# Induced myeloid leukemia cell differentiation protein Mcl-1 homolog (MCL1) in Canis lupus

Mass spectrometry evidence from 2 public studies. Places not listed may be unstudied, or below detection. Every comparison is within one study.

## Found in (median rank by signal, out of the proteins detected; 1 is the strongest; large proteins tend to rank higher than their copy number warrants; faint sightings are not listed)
• endothelial colony-forming cells	no. 4400 of 7200 (1 study)

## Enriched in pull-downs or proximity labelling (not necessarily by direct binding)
• claudin 18.1 pull-down vs GFP alone, in anti-GFP pull-downs from MDCK-C7 cells expressing tagged human claudins or GFP: 2-fold (n=4)
• claudin 18.2 pull-down vs GFP alone, in anti-GFP pull-downs from MDCK-C7 cells expressing tagged human claudins or GFP: 2.2-fold (n=4)